## Proteome of Streptococcus pyogenes strain 5448 after 2 h in RPMI 1640 medium (rows 1–279 of 1118)

Streptococcus pyogenes (group A streptococcus) is a Gram-positive pathogen that causes pharyngitis, skin infections and invasive disease including sepsis. The clinical isolate 5448 was grown overnight in brain heart infusion broth, pelleted, and resuspended for 2 h in RPMI 1640 tissue-culture medium. This RPMI condition is the reference for comparison with exposure to human serum. Washed cells were lysed and their proteins measured by label-free SWATH mass spectrometry.

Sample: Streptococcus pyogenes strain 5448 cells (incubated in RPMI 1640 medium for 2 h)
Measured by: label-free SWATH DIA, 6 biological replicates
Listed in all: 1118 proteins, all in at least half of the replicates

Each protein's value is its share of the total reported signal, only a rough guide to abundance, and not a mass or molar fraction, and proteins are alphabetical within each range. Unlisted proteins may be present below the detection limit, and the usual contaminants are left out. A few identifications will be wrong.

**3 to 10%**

| gene or accession | description |
| --- | --- |
| WP_002985288.1 | phosphopyruvate hydratase |
| WP_002986042.1 | type I glyceraldehyde-3-phosphate dehydrogenase |
| WP_010922031.1 | elongation factor Tu |
| WP_010922599.1 | molecular chaperone DnaK |

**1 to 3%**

| gene or accession | protein |
| --- | --- |
| WP_002982300.1 | alkyl hydroperoxide reductase subunit F |
| WP_002982304.1 | peroxiredoxin |
| WP_002982888.1 | phosphoglycerate kinase |
| WP_002983803.1 | arginine deiminase |
| WP_002983808.1 | ornithine carbamoyltransferase |
| WP_002983920.1 | DNA-binding protein HU |
| WP_002984447.1 | pyruvate kinase |
| WP_002984819.1 | 50S ribosomal protein L7/L12 |
| WP_002984905.1 | 30S ribosomal protein S1 |
| WP_002986045.1 | elongation factor G |
| WP_002989981.1 | alpha-ketoacid dehydrogenase subunit beta, partial |
| WP_010922240.1 | dihydrolipoyl dehydrogenase |
| WP_010922418.1 | NADP-dependent glyceraldehyde-3-phosphate dehydrogenase |
| WP_010922731.1 | chaperonin GroEL |
| WP_011285743.1 | M protein |

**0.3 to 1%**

| id | protein |
| --- | --- |
| fba | Fructose-bisphosphate aldolase |
| hpf | Ribosome hibernation promotion factor |
| WP_000529929.1 | 30S ribosomal protein S3 |
| WP_002982092.1 | 30S ribosomal protein S4 |
| WP_002982262.1 | 30S ribosomal protein S2 |
| WP_002982710.1 | 50S ribosomal protein L13 |
| WP_002982755.1 | tagatose-bisphosphate aldolase |
| WP_002983862.1 | cell division protein FtsZ |
| WP_002983928.1 | phosphoglycerate mutase |
| WP_002984031.1 | phosphocarrier protein HPr |
| WP_002984033.1 | phosphoenolpyruvate--protein phosphotransferase |
| WP_002984475.1 | Asp23/Gls24 family envelope stress response protein |
| WP_002984478.1 | Asp23/Gls24 family envelope stress response protein |
| WP_002984645.1 | L-lactate dehydrogenase |
| WP_002984845.1 | PTS system mannose/fructose/N-acetylgalactosamine-transporter subunit IIB |
| WP_002985238.1 | F0F1 ATP synthase subunit alpha |
| WP_002985298.1 | 50S ribosomal protein L19 |
| WP_002985768.1 | 50S ribosomal protein L1 |
| WP_002986607.1 | DNA-directed RNA polymerase subunit alpha |
| WP_002986615.1 | 30S ribosomal protein S13 |
| WP_002986625.1 | 30S ribosomal protein S5 |
| WP_002986634.1 | 50S ribosomal protein L5 |
| WP_002986654.1 | 50S ribosomal protein L2 |
| WP_002986657.1 | 50S ribosomal protein L4 |
| WP_002987748.1 | 30S ribosomal protein S8 |
| WP_002989788.1 | NADH oxidase |
| WP_002990539.1 | triose-phosphate isomerase |
| WP_002990948.1 | manganese-dependent inorganic pyrophosphatase |
| WP_002991292.1 | co-chaperone GroES |
| WP_002991367.1 | arginine--tRNA ligase |
| WP_002991454.1 | IMP dehydrogenase |
| WP_010921797.1 | DNA-directed RNA polymerase subunit beta' |
| WP_010922119.1 | F0F1 ATP synthase subunit beta |
| WP_010922239.1 | dihydrolipoamide acetyltransferase |
| WP_010922267.1 | dipeptidase PepV |
| WP_010922269.1 | 50S ribosomal protein L10 |
| WP_010922296.1 | phosphate acetyltransferase |
| WP_010922375.1 | ATP-dependent 6-phosphofructokinase |
| WP_010922390.1 | extracellular solute-binding protein |
| WP_010922434.1 | superoxide dismutase |
| WP_010922501.1 | carbamate kinase |
| WP_010922535.1 | cysteine synthase A |
| WP_010922560.1 | transketolase |
| WP_010922743.1 | elongation factor Ts |
| WP_011054989.1 | trigger factor |
| WP_011285641.1 | Sapep family Mn(2+)-dependent dipeptidase |

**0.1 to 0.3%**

| id | description |
| --- | --- |
| deoD | Purine nucleoside phosphorylase DeoD-type |
| purA | Adenylosuccinate synthetase |
| rpmA | Large ribosomal subunit protein bL27 |
| rpsG | Small ribosomal subunit protein uS7 |
| WP_000533765.1 | 30S ribosomal protein S19 |
| WP_000615920.1 | 50S ribosomal protein L14 |
| WP_000775731.1 | 50S ribosomal protein L29 |
| WP_001284518.1 | 30S ribosomal protein S10 |
| WP_002981986.1 | ATP-binding cassette domain-containing protein |
| WP_002982716.1 | 30S ribosomal protein S9 |
| WP_002983117.1 | 30S ribosomal protein S6 |
| WP_002983142.1 | 30S ribosomal protein S18 |
| WP_002983313.1 | nucleotide exchange factor GrpE |
| WP_002983363.1 | PTS mannose transporter subunit IIAB |
| WP_002983491.1 | translation initiation factor IF-2 |
| WP_002983616.1 | aminopeptidase C |
| WP_002983837.1 | DNA starvation/stationary phase protection protein |
| WP_002983847.1 | translational GTPase TypA |
| WP_002984898.1 | DUF3042 family protein |
| WP_002985149.1 | 50S ribosomal protein L20 |
| WP_002985307.1 | type B 50S ribosomal protein L31 |
| WP_002985680.1 | catabolite control protein A |
| WP_002985763.1 | ribosome recycling factor |
| WP_002986049.1 | 30S ribosomal protein S12 |
| WP_002986105.1 | glutamate--tRNA ligase |
| WP_002986123.1 | NAD(P)H-dependent glycerol-3-phosphate dehydrogenase |
| WP_002986602.1 | 50S ribosomal protein L17 |
| WP_002986622.1 | 50S ribosomal protein L15 |
| WP_002986629.1 | 50S ribosomal protein L6 |
| WP_002986644.1 | 50S ribosomal protein L16 |
| WP_002986651.1 | 50S ribosomal protein L22 |
| WP_002986656.1 | 50S ribosomal protein L23 |
| WP_002986659.1 | 50S ribosomal protein L3 |
| WP_002986722.1 | ribose-phosphate diphosphokinase |
| WP_002987751.1 | 50S ribosomal protein L18 |
| WP_002988496.1 | elongation factor P |
| WP_002988523.1 | preprotein translocase subunit SecA |
| WP_002989695.1 | 30S ribosomal protein S20 |
| WP_002989701.1 | BMP family ABC transporter substrate-binding protein |
| WP_002990299.1 | large conductance mechanosensitive channel protein MscL |
| WP_002990800.1 | 50S ribosomal protein L11 |
| WP_002991052.1 | response regulator transcription factor |
| WP_002992286.1 | DAK2 domain-containing protein |
| WP_002993558.1 | hypothetical protein |
| WP_002994004.1 | phosphopentomutase |
| WP_002994926.1 | PDZ domain-containing protein |
| WP_009880482.1 | type I glutamate--ammonia ligase |
| WP_009880616.1 | glutamine-hydrolyzing GMP synthase |
| WP_009880638.1 | amino acid ABC transporter substrate-binding protein |
| WP_010921768.1 | ATP-dependent metallopeptidase FtsH/Yme1/Tma family protein |
| WP_010921786.1 | 50S ribosomal protein L24 |
| WP_010921787.1 | adenylate kinase |
| WP_010921788.1 | 30S ribosomal protein S11 |
| WP_010921796.1 | DNA-directed RNA polymerase subunit beta |
| WP_010921803.1 | acetate kinase |
| WP_010921858.1 | glucose-6-phosphate isomerase |
| WP_010921966.1 | oleate hydratase |
| WP_010921984.1 | threonine--tRNA ligase |
| WP_010922023.1 | lysine--tRNA ligase |
| WP_010922158.1 | PTS fructose transporter subunit IIC |
| WP_010922175.1 | ATP-dependent Clp protease ATP-binding subunit |
| WP_010922178.1 | purine-nucleoside phosphorylase |
| WP_010922195.1 | glucose-1-phosphate thymidylyltransferase RfbA |
| WP_010922238.1 | thiamine pyrophosphate-dependent dehydrogenase E1 component subunit alpha |
| WP_010922245.1 | phosphoglucosamine mutase |
| WP_010922265.1 | NAD-dependent succinate-semialdehyde dehydrogenase |
| WP_010922310.1 | hypothetical protein |
| WP_010922348.1 | phospho-sugar mutase |
| WP_010922382.1 | extracellular solute-binding protein |
| WP_010922388.1 | cyclomaltodextrin glucanotransferase |
| WP_010922424.1 | alanine--tRNA ligase |
| WP_010922489.1 | ATP-dependent Clp protease ATP-binding subunit |
| WP_010922514.1 | valine--tRNA ligase |
| WP_010922553.1 | nicotinate phosphoribosyltransferase |
| WP_010922564.1 | glycine--tRNA ligase subunit beta |
| WP_010922575.1 | PTS sugar transporter subunit IIB |
| WP_010922593.1 | beta-ketoacyl-ACP synthase II |
| WP_010922650.1 | SPFH domain-containing protein |
| WP_010922662.1 | PTS lactose transporter subunit IIBC |
| WP_010922677.1 | 30S ribosomal protein S15 |
| WP_010922681.1 | proline--tRNA ligase |
| WP_010922688.1 | sn-glycerol-3-phosphate ABC transporter ATP-binding protein UgpC |
| WP_010922718.1 | efflux RND transporter periplasmic adaptor subunit |
| WP_010922719.1 | peptidylprolyl isomerase PrsA |
| WP_010922753.1 | recombinase RecA |
| WP_011018156.1 | 3-oxoacyl-[acyl-carrier-protein] reductase |
| WP_011285389.1 | peptide ABC transporter substrate-binding protein |
| WP_011285545.1 | signal recognition particle protein |
| WP_011285557.1 | glutamine--fructose-6-phosphate transaminase (isomerizing) |
| WP_011285590.1 | ABC transporter permease subunit |
| WP_011285666.1 | aldo/keto reductase |
| WP_011285740.1 | S8 family serine peptidase |
| WP_011285757.1 | endopeptidase |
| WP_011285762.1 | aspartate--tRNA ligase |
| WP_020750167.1 | type II toxin-antitoxin system RelB/DinJ family antitoxin |
| WP_020750251.1 |  |
| WP_076639994.1 | universal stress protein |

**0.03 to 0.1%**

| gene or accession | name |
| --- | --- |
| lacB | Galactose-6-phosphate isomerase subunit LacB |
| leuS | Leucine--tRNA ligase |
| M6_Spy1382 | Putative protein phosphatase 2C-type |
| M6_Spy1535 | Uncharacterized protein Spy1535 |
| rfbC | Protein RmlC homolog |
| WP_000440811.1 | 30S ribosomal protein S17 |
| WP_001162959.1 | thioredoxin |
| WP_001182060.1 | uridine phosphorylase |
| WP_002981912.1 | hypoxanthine phosphoribosyltransferase |
| WP_002982194.1 | IreB family regulatory phosphoprotein |
| WP_002982507.1 | CsbD family protein |
| WP_002982624.1 | peptide deformylase |
| WP_002982687.1 | DegV family protein |
| WP_002982901.1 | ribonuclease J |
| WP_002983122.1 | single-stranded DNA-binding protein |
| WP_002983278.1 | GTP-sensing pleiotropic transcriptional regulator CodY |
| WP_002983333.1 | enoyl-[acyl-carrier-protein] reductase FabK |
| WP_002983343.1 | 3-hydroxyacyl-ACP dehydratase FabZ |
| WP_002983351.1 | serine--tRNA ligase |
| WP_002983642.1 | CoA transferase subunit A |
| WP_002983810.1 | YfcC family protein |
| WP_002983860.1 | cell division protein FtsA |
| WP_002984003.1 | peptidylprolyl isomerase PrsA |
| WP_002984100.1 | methionyl aminopeptidase |
| WP_002984187.1 | amino acid ABC transporter ATP-binding protein |
| WP_002984216.1 | D-alanine--poly(phosphoribitol) ligase subunit DltC |
| WP_002984437.1 | ABC transporter ATP-binding protein |
| WP_002984948.1 | ATP-dependent Clp protease ATP-binding subunit ClpX |
| WP_002985074.1 | 30S ribosomal protein S16 |
| WP_002985093.1 | bifunctional pyr operon transcriptional regulator/uracil phosphoribosyltransferase PyrR |
| WP_002985116.1 | 50S ribosomal protein L21 |
| WP_002985151.1 | 50S ribosomal protein L35 |
| WP_002985437.1 | asparagine--tRNA ligase |
| WP_002985548.1 | hypothetical protein |
| WP_002985682.1 | aminopeptidase P family protein |
| WP_002985850.1 | ATP-dependent Clp protease proteolytic subunit |
| WP_002985854.1 | uracil phosphoribosyltransferase |
| WP_002985979.1 | YebC/PmpR family DNA-binding transcriptional regulator |
| WP_002986023.1 | Fe-S cluster assembly ATPase SufC |
| WP_002986624.1 | 50S ribosomal protein L30 |
| WP_002987365.1 | class 1b ribonucleoside-diphosphate reductase subunit beta |
| WP_002987696.1 | phosphate acyltransferase PlsX |
| WP_002988620.1 | acetyl-CoA carboxylase biotin carboxyl carrier protein |
| WP_002988817.1 | transcription termination/antitermination protein NusA |
| WP_002988954.1 | ribonuclease Y |
| WP_002989099.1 | DivIVA domain-containing protein |
| WP_002989155.1 | peptide chain release factor 3 |
| WP_002989158.1 | DEAD/DEAH box helicase |
| WP_002989572.1 | D-alanine--poly(phosphoribitol) ligase subunit DltA |
| WP_002989724.1 | formate--tetrahydrofolate ligase |
| WP_002989923.1 | NAD(P)H nitroreductase |
| WP_002989931.1 | PTS mannose/fructose/sorbose transporter family subunit IID |
| WP_002989935.1 | PTS sugar transporter subunit IIA |
| WP_002990429.1 | ABC transporter ATP-binding protein |
| WP_002990572.1 | YtxH domain-containing protein |
| WP_002991013.1 | ribosome biogenesis GTPase Der |
| WP_002991299.1 | cold-shock protein |
| WP_002991410.1 | 50S ribosomal protein L9 |
| WP_002992006.1 | lipoate--protein ligase |
| WP_002993772.1 | molecular chaperone DnaJ |
| WP_002994169.1 | pyroglutamyl-peptidase I |
| WP_004218965.1 | metal ABC transporter substrate-binding protein |
| WP_009880399.1 | ROK family glucokinase |
| WP_009880566.1 | ATP-grasp domain-containing protein |
| WP_009880896.1 | deoxyribose-phosphate aldolase |
| WP_010921762.1 | DNA polymerase III subunit beta |
| WP_010921783.1 | alcohol dehydrogenase AdhP |
| WP_010921794.1 | tyrosine--tRNA ligase |
| WP_010921872.1 | protein jag |
| WP_010921937.1 | L-lactate oxidase |
| WP_010921940.1 | methionine--tRNA ligase |
| WP_010922013.1 | signal recognition particle-docking protein FtsY |
| WP_010922029.1 | oligoendopeptidase F |
| WP_010922034.1 | cation-translocating P-type ATPase |
| WP_010922105.1 | septation ring formation regulator EzrA |
| WP_010922117.1 | F0F1 ATP synthase subunit B |
| WP_010922122.1 | phenylalanine--tRNA ligase subunit beta |
| WP_010922129.1 | dTDP-4-dehydrorhamnose reductase |
| WP_010922141.1 | glutathione-disulfide reductase |
| WP_010922156.1 | 2-dehydropantoate 2-reductase |
| WP_010922157.1 | 1-phosphofructokinase |
| WP_010922236.1 | ribonuclease J |
| WP_010922281.1 | GTP cyclohydrolase I FolE |
| WP_010922282.1 | dihydropteroate synthase |
| WP_010922293.1 | ribose-phosphate diphosphokinase |
| WP_010922319.1 | methylenetetrahydrofolate--tRNA-(uracil(54)-C(5))-methyltransferase (FADH(2)-oxidizing) TrmFO |
| WP_010922342.1 | lipoate--protein ligase |
| WP_010922350.1 | ABC transporter ATP-binding protein |
| WP_010922356.1 | M1 family metallopeptidase |
| WP_010922368.1 | alkaline shock response membrane anchor protein AmaP |
| WP_010922381.1 | glycogen/starch/alpha-glucan family phosphorylase |
| WP_010922420.1 | class 1b ribonucleoside-diphosphate reductase subunit alpha |
| WP_010922490.1 | DUF1827 family protein |
| WP_010922538.1 | Stk1 family PASTA domain-containing Ser/Thr kinase |
| WP_010922565.1 | glycine--tRNA ligase subunit alpha |
| WP_010922572.1 | galactose-6-phosphate isomerase subunit LacB |
| WP_010922573.1 | galactose-6-phosphate isomerase subunit LacA |
| WP_010922588.1 | PTS mannose/fructose/sorbose transporter family subunit IID |
| WP_010922595.1 | ACP S-malonyltransferase |
| WP_010922602.1 | Asp-tRNA(Asn)/Glu-tRNA(Gln) amidotransferase subunit GatB |
| WP_010922661.1 | 6-phospho-beta-galactosidase |
| WP_010922664.1 | galactose-6-phosphate isomerase subunit LacA |
| WP_010922673.1 | polyribonucleotide nucleotidyltransferase |
| WP_010922732.1 | ATP-dependent Clp protease ATP-binding subunit |
| WP_010922777.1 | histidine--tRNA ligase |
| WP_010922789.1 | tRNA uridine-5-carboxymethylaminomethyl(34) synthesis enzyme MnmG |
| WP_010922803.1 | tryptophan--tRNA ligase |
| WP_011284717.1 | branched-chain amino acid aminotransferase |
| WP_011285347.1 | bifunctional acetaldehyde-CoA/alcohol dehydrogenase |
| WP_011285357.1 | FCT-2 pilus tip adhesin |
| WP_011285494.1 | dTDP-glucose 4,6-dehydratase |
| WP_011285636.1 | isoleucine--tRNA ligase |
| WP_011285659.1 | hypothetical protein |
| WP_011285660.1 | thioredoxin-disulfide reductase |
| WP_011285681.1 | Asp-tRNA(Asn)/Glu-tRNA(Gln) amidotransferase subunit GatA |
| WP_015055996.1 | excinuclease ABC subunit UvrA |
| WP_076636742.1 | BMP family ABC transporter substrate-binding protein |

The most abundant proteins are glycolytic enzymes (glyceraldehyde-3-phosphate dehydrogenase, enolase, phosphoglycerate kinase, pyruvate kinase), elongation factor Tu and the chaperones DnaK and GroEL. Arginine deiminase, ornithine carbamoyltransferase and carbamate kinase also rank high. Together they make up the arginine deiminase pathway, which streptococci use to make ATP and ammonia from arginine. The M protein, a major surface virulence factor, is also among the most abundant proteins.